Lipid transferase CIDEC (Cidec), Mus musculus

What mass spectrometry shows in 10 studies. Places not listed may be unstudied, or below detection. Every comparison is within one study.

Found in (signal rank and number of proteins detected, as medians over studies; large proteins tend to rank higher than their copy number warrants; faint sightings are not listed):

  gonadal white adipocytes | no. 1400 of 7600 (1 study)
  visceral adipose tissue | no. 1900 of 8700 (1 study)
  epididymal white adipose tissue | no. 1700 of 6200 (3 studies, 1300 to 3500)
  subcutaneous adipose tissue | no. 2200 of 8700 (1 study)
  adipose tissue | no. 1900 of 6500 (1 study)
  gonadal adipose tissue | no. 2200 of 6400 (1 study)
  brown adipose tissue | no. 3300 of 7900 (1 study)
  subcutaneous white adipose tissue | no. 3100 of 6100 (1 study)

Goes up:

  diet-induced obesity (high-fat diet) vs normal chow control [brown adipose tissue of adult male C57BL/6J mice]: 1.5× (n=6)
  high-fat diet vs control diet [subcutaneous white adipose tissue of adult male C57BL/6 mice]: 3.7× (n=6)
  cold (5 °C) vs thermoneutral (30 °C), 3 weeks [subcutaneous white adipose tissue of male C57BL/6J mice]: 1.7× (n=5)
  high-fat diet vs control diet [visceral white adipose tissue of adult male C57BL/6 mice]: 1.9× (n=6)
  high-fat diet in low responders vs control diet [visceral white adipose tissue of adult male C57BL/6 mice]: 2.7× (n=6)

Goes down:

  8 weeks high-fat diet vs 8 weeks regular chow [epididymal visceral white adipose tissue of mice]: 5.1× (n=5)
  4 weeks high-fat diet then 4 weeks chow vs 8 weeks regular chow [epididymal visceral white adipose tissue of mice]: 3.9× (n=5)
  medium from Atg7 knockout adipocytes vs medium from wild type adipocytes, both on high-fat diet [medium conditioned for 24 h by gonadal white adipose tissue adipocytes from high-fat-diet-fed mice]: 3× (n=4)